Title: A0A0K8RAB8 Putative histone h1 in Ixodes ricinus

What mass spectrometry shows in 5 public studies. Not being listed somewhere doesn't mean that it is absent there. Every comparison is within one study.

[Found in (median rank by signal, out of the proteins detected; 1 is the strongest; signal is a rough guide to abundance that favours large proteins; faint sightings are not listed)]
* midgut | no. 21 of 810 (4 studies, 9 to 40)
* hemocytes | no. 130 of 220 (1 study)

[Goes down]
* two days of feeding vs unfed [midgut of Ixodes ricinus nymphs]: 2× (n=3)
* fully fed vs unfed [midgut of Ixodes ricinus nymphs]: 3× (n=3)
* 3 days of feeding vs unfed [midgut of adult female Ixodes ricinus ticks]: 1.7× (n=3)
* 4 days after detachment vs unfed [midgut of adult female Ixodes ricinus ticks]: 3.2× (n=3)
* 6 days after detachment vs unfed [midgut of adult female Ixodes ricinus ticks]: 1.6× (n=3)
* 11 days after detachment vs unfed [midgut of adult female Ixodes ricinus ticks]: 2.8× (n=3)